Chlorocebus sabaeus Sorting nexin (SNX9)

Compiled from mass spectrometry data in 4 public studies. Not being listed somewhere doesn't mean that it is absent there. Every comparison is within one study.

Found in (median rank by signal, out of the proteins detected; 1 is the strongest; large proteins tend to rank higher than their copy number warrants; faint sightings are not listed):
  COS-7 cells  no. 2700 of 7900 (1 study)
  Vero E6 cells (Chlorocebus sabaeus with Severe acute respiratory syndrome coronavirus 2)  no. 2200 of 5300 (2 studies, 1600 to 2800)
  Vero E6 cells  no. 2200 of 5100 (2 studies, 1800 to 2700)